**A0A287QUE9 – Uncharacterized protein, Hordeum vulgare**

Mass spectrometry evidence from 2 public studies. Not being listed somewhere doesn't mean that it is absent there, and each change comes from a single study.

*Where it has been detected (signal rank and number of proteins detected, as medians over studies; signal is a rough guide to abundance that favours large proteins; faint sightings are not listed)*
* shoot — no. 800 of 1800 (1 study)
* root tip — no. 2500 of 3900 (1 study)

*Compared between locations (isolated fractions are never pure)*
* Hordeum vulgare | shoot vs root, untreated | quantified only in shoot control (n=3)